Pseudomonas putida PP_4319 – Lipoprotein

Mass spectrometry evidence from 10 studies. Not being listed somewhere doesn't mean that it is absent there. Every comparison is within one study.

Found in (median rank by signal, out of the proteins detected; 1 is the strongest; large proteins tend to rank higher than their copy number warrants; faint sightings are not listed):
  cultured cells  rank 1200 of 2000 (10 studies, middle half 1100 to 1400)

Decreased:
  Pseudomonas putida KT2440 strain HGL0496 cultured in M9 glucose medium | isoprenol vs no isoprenol | 1.9x (n=3)
  Pseudomonas putida KT2440 strain HGL0500 cultured in M9 glucose medium | isoprenol vs no isoprenol | 2.2x (n=3)
  Pseudomonas putida KT2440 strain HGL0638 cultured in M9 glucose medium | isoprenol vs no isoprenol | 5.3x (n=3)
  Pseudomonas putida KT2440 strain HGL0640 cultured in M9 glucose medium | isoprenol vs no isoprenol | 2.5x (n=3)
  Pseudomonas putida KT2440 CRISPRi strains engineered for isoprenol production | CRISPRi PP_0814+PP_0815+PP_1506 vs control strain | 1.9x (n=3)
  Pseudomonas putida KT2440 cells | 50 uM PQQ vs DMSO, start-phase culture | 1.6x (n=4)